P01634 (Ig kappa chain V-V region MOPC 21), Mus musculus

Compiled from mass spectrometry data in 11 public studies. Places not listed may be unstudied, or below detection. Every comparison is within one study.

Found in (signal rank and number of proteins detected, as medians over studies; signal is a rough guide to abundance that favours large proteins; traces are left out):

- ascites	rank 310 of 1500 (2 studies, 300 to 320)
- adult worm (Schistosoma mansoni with Mus musculus)	rank 530 of 1300 (1 study)
- cecal contents (microbial community with Mus musculus)	rank 690 of 1800 (1 study)
- colon	rank 2500 of 8800 (1 study)
- cultured microglia	rank 2200 of 7000 (1 study)
- spinal cord macrophages	rank 2800 of 8400 (1 study)
- microglia	rank 3000 of 7400 (3 studies, 2300 to 3700)

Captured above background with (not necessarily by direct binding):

- anti-beta-catenin pull-down vs IgG control pull-down, in wild-type cells — BCR-ABL1 transformed mouse pre-B leukemia cells expressing Ikzf1 and Ikzf3 (non-targeting control CRISPR), anti-beta-catenin pull-downs vs BCR-ABL1 transformed mouse pre-B leukemia cells expressing Ikzf1 and Ikzf3 (non-targeting control CRISPR), anti-IgG control pull-downs — quantified only in WT beta-catenin IP (n=3)
- anti-beta-catenin pull-down vs IgG control pull-down, in Ikzf1/Ikzf3 knockout cells — BCR-ABL1 transformed mouse pre-B leukemia cells with Ikzf1 and Ikzf3 dual CRISPR knockout, anti-beta-catenin pull-downs vs BCR-ABL1 transformed mouse pre-B leukemia cells with Ikzf1 and Ikzf3 dual CRISPR knockout, anti-IgG control pull-downs — quantified only in KO beta-catenin IP (n=3)
- anti-α1 IP vs anti-Gria2/3 control IP — immunoprecipitates from mouse hippocampus extract — 2.1× (n=4)

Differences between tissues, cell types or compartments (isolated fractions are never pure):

- pDC vs cDC2 — Mus musculus — 2.1× lower (n=4)